Canis lupus Protein FAM3C (FAM3C)

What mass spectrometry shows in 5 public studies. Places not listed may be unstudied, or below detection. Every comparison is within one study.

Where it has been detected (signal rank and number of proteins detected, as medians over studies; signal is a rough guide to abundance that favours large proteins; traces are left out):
- cerebrospinal fluid; rank 62 of 1000 (1 study)
- MDCK cells (Canis lupus familiaris with Influenza A virus); rank 610 of 1300 (1 study)
- endothelial colony-forming cells; rank 1600 of 7200 (1 study)
- SI-6 cells (Canis lupus familiaris with Influenza A virus); rank 810 of 1300 (1 study)

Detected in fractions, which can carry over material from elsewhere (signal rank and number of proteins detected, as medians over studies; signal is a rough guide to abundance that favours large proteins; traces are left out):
- cerebrospinal fluid, depleted of abundant proteins; rank 75 of 1100 (1 study)
- cerebrospinal fluid, SEC fraction 5; rank 160 of 1200 (1 study)
- cerebrospinal fluid, SEC fraction 4; rank 190 of 1100 (1 study)
- cerebrospinal fluid, extracellular vesicles; rank 220 of 1300 (1 study)
- duodenum, mucus; rank 980 of 3300 (1 study)

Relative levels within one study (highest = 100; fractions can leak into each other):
- fractions of cerebrospinal fluid: whole 100, depleted of abundant proteins 100, SEC fraction 5 16, SEC fraction 4 14, down to extracellular vesicles 12

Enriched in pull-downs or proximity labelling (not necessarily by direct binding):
- anti-GFP pull-downs from MDCK-C7 cells expressing tagged human claudins or GFP; claudin 10b pull-down vs GFP alone: quantified only in Claudin 10b (n=4)

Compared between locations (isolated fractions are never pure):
- pooled cerebrospinal fluid from dogs; SEC fraction 3 (EV-enriched) vs intact CSF: 7.6x lower (n=3)